**Transportin 2 (TNPO2), Equus caballus**

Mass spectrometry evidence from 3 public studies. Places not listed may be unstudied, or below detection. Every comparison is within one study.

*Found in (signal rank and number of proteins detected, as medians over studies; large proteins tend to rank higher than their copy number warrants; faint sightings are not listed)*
- myofibroblasts  rank 1800 of 3200 (1 study)
- right atrium  rank 2500 of 4800 (1 study)
- right ventricle  rank 2900 of 4600 (1 study)
- superficial digital flexor tendon  rank 3100 of 4600 (1 study)